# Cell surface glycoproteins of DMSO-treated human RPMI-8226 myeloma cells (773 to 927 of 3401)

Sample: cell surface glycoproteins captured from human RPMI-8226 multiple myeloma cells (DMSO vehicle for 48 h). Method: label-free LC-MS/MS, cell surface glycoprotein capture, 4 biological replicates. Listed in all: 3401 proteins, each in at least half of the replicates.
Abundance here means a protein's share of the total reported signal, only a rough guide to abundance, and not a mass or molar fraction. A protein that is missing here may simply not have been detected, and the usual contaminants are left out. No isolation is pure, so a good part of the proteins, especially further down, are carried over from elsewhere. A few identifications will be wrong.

REPIN1 (DNA-binding protein REPIN1): 0.015%, annotated in: nucleus and cytoplasm; IGF2R (Cation-independent mannose-6-phosphate receptor): 0.015%, annotated in: Golgi and endosome membrane; CLPTM1L (Lipid scramblase CLPTM1L): 0.015%, annotated in: endoplasmic reticulum; ATAD3B (ATPase family AAA domain-containing protein 3B): 0.015%, annotated in: mitochondrion; CCDC144A (Coiled-coil domain-containing protein 144A): 0.015%, found in 3 of 4; HAVCR2 (Hepatitis A virus cellular receptor 2): 0.015%, annotated in: cell membrane and cell junction; OGDH (2-oxoglutarate dehydrogenase complex component E1): 0.015%, annotated in: mitochondrion and nucleus; POLR2A (DNA-directed RNA polymerase II subunit RPB1): 0.015%, annotated in: nucleus and cytoplasm; SDF2 (Stromal cell-derived factor 2): 0.015%, annotated in: secreted; ARCN1 (Coatomer subunit delta): 0.015%, annotated in: cytoplasm and Golgi; RAB3GAP2 (Rab3 GTPase-activating protein non-catalytic subunit): 0.015%, annotated in: cytoplasm and endoplasmic reticulum; PML (Protein PML): 0.015%, annotated in: nucleus and nucleoplasm; TBL3 (Transducin beta-like protein 3): 0.015%, annotated in: nucleus and nucleolus; CCR1 (C-C chemokine receptor type 1): 0.015%, annotated in: cell membrane; FLII (Protein flightless-1 homolog): 0.015%, annotated in: nucleus and cytoplasm; EIF4A3 (Eukaryotic initiation factor 4A-III): 0.015%, annotated in: nucleus and cytoplasm; ATP6V0D1 (V-type proton ATPase subunit d 1): 0.015%, annotated in: membrane and lysosome; CNNM4 (Metal transporter CNNM4): 0.015%, annotated in: cell membrane.
ACTA1/ACTC1 (Actin, alpha skeletal muscle): 0.015%, annotated in: cytoplasm and cytoskeleton; ACADVL (Very long-chain specific acyl-CoA dehydrogenase, mitochondrial): 0.015%, annotated in: mitochondrion; BDH1 (D-beta-hydroxybutyrate dehydrogenase, mitochondrial): 0.015%, annotated in: mitochondrion; PBRM1 (Protein polybromo-1): 0.015%, annotated in: nucleus; NKRF (NF-kappa-B-repressing factor): 0.015%, annotated in: nucleus and nucleolus; WASHC5 (WASH complex subunit 5): 0.015%, annotated in: cytoplasm and cytosol; NSUN2 (RNA cytosine C(5)-methyltransferase NSUN2): 0.015%, annotated in: nucleus and nucleolus; HSD17B12 (Very-long-chain 3-oxoacyl-CoA reductase): 0.014%, annotated in: endoplasmic reticulum; PSMC5 (26S proteasome regulatory subunit 8): 0.014%, annotated in: cytoplasm and nucleus; CLN6 (Ceroid-lipofuscinosis neuronal protein 6): 0.014%, annotated in: endoplasmic reticulum; MACF1 (Microtubule-actin cross-linking factor 1, isoforms 1/2/3/4/5): 0.014%, annotated in: cytoplasm and cytoskeleton; DDX54 (ATP-dependent RNA helicase DDX54): 0.014%, annotated in: nucleus and nucleolus; PVR (Poliovirus receptor): 0.014%, annotated in: cell membrane and secreted; DCTN1 (Dynactin subunit 1): 0.014%, annotated in: cytoplasm and cytoskeleton; GOLM1 (Golgi membrane protein 1): 0.014%, annotated in: Golgi; SIRPA/SIRPB1 (Tyrosine-protein phosphatase non-receptor type substrate 1): 0.014%, annotated in: membrane; PDS5A (Sister chromatid cohesion protein PDS5 homolog A): 0.014%, annotated in: nucleus; SEC31A (Protein transport protein Sec31A): 0.014%, annotated in: cytoplasm and cytoplasmic vesicle.
GNL3 (Guanine nucleotide-binding protein-like 3): 0.014%, annotated in: nucleus and nucleolus; PSMC4 (26S proteasome regulatory subunit 6B): 0.014%, annotated in: cytoplasm and nucleus; ERGIC2 (Endoplasmic reticulum-Golgi intermediate compartment protein 2): 0.014%, annotated in: endoplasmic reticulum and Golgi; PCNA (Proliferating cell nuclear antigen): 0.014%, annotated in: nucleus; LIG3 (DNA ligase 3): 0.014%, annotated in: mitochondrion and nucleus; DDX18 (ATP-dependent RNA helicase DDX18): 0.014%, annotated in: nucleus and nucleolus; AARS1 (Alanine--tRNA ligase, cytoplasmic): 0.014%, annotated in: cytoplasm and nucleus; YARS1 (Tyrosine--tRNA ligase, cytoplasmic): 0.014%, annotated in: cytoplasm and nucleus; PUF60 (Poly(U)-binding-splicing factor PUF60): 0.014%, annotated in: nucleus; NDUFA4 (Cytochrome c oxidase subunit NDUFA4): 0.014%, annotated in: mitochondrion; AK2 (Adenylate kinase 2, mitochondrial): 0.014%, annotated in: mitochondrion; IDH3B (Isocitrate dehydrogenase [NAD] subunit beta, mitochondrial): 0.014%, annotated in: mitochondrion; UGGT1 (UDP-glucose:glycoprotein glucosyltransferase 1): 0.014%, annotated in: endoplasmic reticulum; PIGS (GPI-anchor transamidase component PIGS): 0.014%, annotated in: endoplasmic reticulum; ACSL3 (Fatty acid CoA ligase Acsl3): 0.014%, annotated in: mitochondrion and peroxisome; NOC3L (Nucleolar complex protein 3 homolog): 0.014%, annotated in: nucleus and nucleolus; OXA1L (Mitochondrial inner membrane protein OXA1L): 0.014%, annotated in: mitochondrion; CD86 (T-lymphocyte activation antigen CD86): 0.014%, annotated in: cell membrane.
TOR1AIP1 (Torsin-1A-interacting protein 1): 0.013%, annotated in: nucleus; ALDH1L2 (Mitochondrial 10-formyltetrahydrofolate dehydrogenase): 0.013%, annotated in: mitochondrion; PMPCA (Mitochondrial-processing peptidase subunit alpha): 0.013%, annotated in: mitochondrion; CLPTM1 (Putative lipid scramblase CLPTM1): 0.013%, annotated in: membrane; SEC63 (Translocation protein SEC63 homolog): 0.013%, annotated in: endoplasmic reticulum; SLC9A9 (Sodium/hydrogen exchanger 9): 0.013%, annotated in: late endosome membrane and early endosome membrane; MYO1C (Unconventional myosin-Ic): 0.013%, annotated in: cytoplasm and nucleus; DDX41 (Probable ATP-dependent RNA helicase DDX41): 0.013%, annotated in: nucleus and cytoplasm; SF3B2 (Splicing factor 3B subunit 2): 0.013%, annotated in: nucleus; IPO5 (Importin-5): 0.013%, annotated in: cytoplasm and nucleus; ABCF3 (ATP-binding cassette sub-family F member 3): 0.013%; PSMC1 (26S proteasome regulatory subunit 4): 0.013%, annotated in: cytoplasm and nucleus; MSN (Moesin): 0.013%, annotated in: cell membrane and cytoplasm; POLR2B (DNA-directed RNA polymerase II subunit RPB2): 0.013%, annotated in: nucleus; SUCLG2 (Succinate--CoA ligase [GDP-forming] subunit beta, mitochondrial): 0.013%, annotated in: mitochondrion; MRPL13 (Large ribosomal subunit protein uL13m): 0.013%, annotated in: mitochondrion; VPS13C (Intermembrane lipid transfer protein VPS13C): 0.013%, annotated in: mitochondrion and lipid droplet; ACAD9 (Complex I assembly factor ACAD9, mitochondrial): 0.013%, annotated in: mitochondrion.
ELOC (Elongin-C): 0.013%, annotated in: nucleus; PCYOX1 (Prenylcysteine oxidase 1): 0.013%, annotated in: lysosome; SRP72 (Signal recognition particle subunit SRP72): 0.013%, annotated in: cytoplasm and endoplasmic reticulum; RASAL3 (RAS protein activator like-3): 0.013%, annotated in: cytoplasm and cell cortex; IKZF3 (Zinc finger protein Aiolos): 0.013%, annotated in: nucleus and cytoplasm; SLC6A9 (Sodium- and chloride-dependent glycine transporter 1): 0.013%, annotated in: cell membrane; SKIC2 (Superkiller complex protein 2): 0.013%, annotated in: nucleus and cytoplasm; YWHAE (14-3-3 protein epsilon): 0.013%, annotated in: nucleus and cytoplasm; PCDH1 (Protocadherin-1): 0.013%, annotated in: cell junction and cell membrane; SEMA4D (Semaphorin-4D): 0.013%, annotated in: cell membrane; AHCY (Adenosylhomocysteinase): 0.013%, annotated in: cytoplasm and melanosome; URB1 (Nucleolar pre-ribosomal-associated protein 1): 0.013%, annotated in: nucleus and nucleolus; SCRIB (Protein scribble homolog): 0.013%, annotated in: cell membrane and cell junction; TRIM27 (Zinc finger protein RFP): 0.013%, annotated in: nucleus and cytoplasm; FXR1 (RNA-binding protein FXR1): 0.013%, annotated in: cytoplasm and cytoplasmic ribonucleoprotein granule; FMNL1 (Formin-like protein 1): 0.013%, annotated in: cytoplasm and cell membrane; GAR1 (H/ACA ribonucleoprotein complex subunit 1): 0.013%, annotated in: nucleus and nucleolus; SLC1A3 (Excitatory amino acid transporter 1): 0.013%, annotated in: cell membrane.
NDRG1 (Protein NDRG1): 0.013%, annotated in: cytoplasm and cytosol; CCAR2 (Cell cycle and apoptosis regulator protein 2): 0.013%, annotated in: nucleus and cytoplasm; ETFA (Electron transfer flavoprotein subunit alpha, mitochondrial): 0.013%, annotated in: mitochondrion; TRIM47 (E3 ubiquitin-protein ligase TRIM47): 0.013%, annotated in: cytoplasm and nucleus; RHEB (GTP-binding protein Rheb): 0.013%, annotated in: endomembrane system and lysosome; AP2B1 (AP-2 complex subunit beta): 0.013%, annotated in: cell membrane and membrane; TMCO1 (Calcium load-activated calcium channel): 0.013%, annotated in: endoplasmic reticulum and Golgi; SEMA7A (Semaphorin-7A): 0.013%, annotated in: cell membrane; ETFB (Electron transfer flavoprotein subunit beta): 0.012%, annotated in: mitochondrion; NDUFA6 (NADH dehydrogenase [ubiquinone] 1 alpha subcomplex subunit 6): 0.012%, found in 3 of 4, annotated in: mitochondrion; DNAJC11 (DnaJ homolog subfamily C member 11): 0.012%, annotated in: mitochondrion; CCDC51 (Mitochondrial potassium channel): 0.012%, annotated in: mitochondrion; ZNF10 (Zinc finger protein 10): 0.012%, annotated in: nucleus; SCARB2 (Lysosome membrane protein 2): 0.012%, annotated in: lysosome; GALNT1 (Polypeptide N-acetylgalactosaminyltransferase 1): 0.012%, annotated in: Golgi and secreted; SEL1L (Protein sel-1 homolog 1): 0.012%, annotated in: endoplasmic reticulum; EFHD2 (EF-hand domain-containing protein D2): 0.012%, annotated in: membrane raft; RCC2 (Protein RCC2): 0.012%, annotated in: nucleus and nucleolus.
ATP13A3 (Polyamine-transporting ATPase 13A3): 0.012%, annotated in: recycling endosome membrane and early endosome membrane; SMARCA2 (SWI/SNF-related matrix-associated actin-dependent regulator of chromatin subfamily A member 2): 0.012%, annotated in: nucleus; MDC1 (Mediator of DNA damage checkpoint protein 1): 0.012%, annotated in: nucleus and chromosome; MRPS5 (Small ribosomal subunit protein uS5m): 0.012%, annotated in: mitochondrion; DECR1 (2,4-dienoyl-CoA reductase [(3E)-enoyl-CoA-producing], mitochondrial): 0.012%, annotated in: mitochondrion; EIF5B (Eukaryotic translation initiation factor 5B): 0.012%, annotated in: cytoplasm; TMEM214 (Transmembrane protein 214): 0.012%, annotated in: endoplasmic reticulum; FN1 (Fibronectin): 0.012%, annotated in: secreted and extracellular space; SQSTM1 (Sequestosome-1): 0.012%, annotated in: cytoplasmic vesicle and autophagosome; ZC3HAV1 (Zinc finger CCCH-type antiviral protein 1): 0.012%, annotated in: cytoplasm and nucleus; DDX19A (ATP-dependent RNA helicase DDX19A): 0.012%, annotated in: cytoplasm and nucleus; FKBP2 (Peptidyl-prolyl cis-trans isomerase FKBP2): 0.012%, annotated in: endoplasmic reticulum; CD48 (CD48 antigen): 0.012%, annotated in: cell membrane and membrane raft; ARHGEF1 (Rho guanine nucleotide exchange factor 1): 0.012%, annotated in: cytoplasm and membrane; LMF2 (Lipase maturation factor 2): 0.012%, annotated in: endoplasmic reticulum; TRAM1 (Translocating chain-associated membrane protein 1): 0.012%, annotated in: endoplasmic reticulum; PPP2R1A (Serine/threonine-protein phosphatase 2A 65 kDa regulatory subunit A alpha isoform): 0.012%, annotated in: cytoplasm and nucleus; DDX56 (Probable ATP-dependent RNA helicase DDX56): 0.012%, annotated in: nucleus and nucleolus.
EHBP1L1 (EH domain-binding protein 1-like protein 1): 0.012%, found in 3 of 4, annotated in: endosome; SRSF11 (Serine/arginine-rich splicing factor 11): 0.012%, annotated in: nucleus; CTSC (Dipeptidyl peptidase 1): 0.012%, annotated in: lysosome; ARID1A (AT-rich interactive domain-containing protein 1A): 0.012%, annotated in: nucleus; NDC1 (Nucleoporin NDC1): 0.012%, annotated in: nucleus and nuclear pore complex; MZB1 (Marginal zone B- and B1-cell-specific protein): 0.012%, annotated in: endoplasmic reticulum and secreted; XPO7 (Exportin-7): 0.012%, annotated in: cytoplasm and nucleus; FAF2 (FAS-associated factor 2): 0.012%, annotated in: cytoplasm and lipid droplet; EDC4 (Enhancer of mRNA-decapping protein 4): 0.012%, annotated in: cytoplasm and p-body; GATD3 (Glutamine amidotransferase-like class 1 domain-containing protein 3, mitochondrial): 0.012%, annotated in: mitochondrion; TRIM25 (E3 ubiquitin/ISG15 ligase TRIM25): 0.012%, annotated in: cytoplasm and stress granule; EIF3G (Eukaryotic translation initiation factor 3 subunit G): 0.012%, annotated in: cytoplasm and nucleus; SMARCC2 (SWI/SNF complex subunit SMARCC2): 0.012%, annotated in: nucleus; POGZ (Pogo transposable element with ZNF domain): 0.012%, annotated in: nucleus and chromosome; GFM1 (Elongation factor G, mitochondrial): 0.012%, annotated in: mitochondrion; NBAS (NBAS subunit of NRZ tethering complex): 0.012%, annotated in: cytoplasm and endoplasmic reticulum; EMD (Emerin): 0.012%, annotated in: nucleus; SERPINH1 (Serpin H1): 0.012%, annotated in: endoplasmic reticulum.
XAB2 (Pre-mRNA-splicing factor SYF1): 0.012%, annotated in: nucleus; EIF3F (Eukaryotic translation initiation factor 3 subunit F): 0.012%, annotated in: cytoplasm; SLC35B2 (Adenosine 3'-phospho 5'-phosphosulfate transporter 1): 0.012%, annotated in: Golgi; APOOL (MICOS complex subunit MIC27): 0.012%, annotated in: mitochondrion; RIF1 (Telomere-associated protein RIF1): 0.012%, annotated in: nucleus and chromosome; CLDND1 (Claudin domain-containing protein 1): 0.012%, annotated in: cell junction and tight junction; SART3 (Spliceosome associated factor 3, U4/U6 recycling protein): 0.012%, annotated in: nucleus and nucleoplasm; PMPCB (Mitochondrial-processing peptidase subunit beta): 0.012%, annotated in: mitochondrion; YWHAZ (14-3-3 protein zeta/delta): 0.012%, annotated in: cytoplasm and melanosome; SLC25A1 (Tricarboxylate transport protein, mitochondrial): 0.012%, annotated in: mitochondrion; TFAM (Transcription factor A, mitochondrial): 0.012%, annotated in: mitochondrion.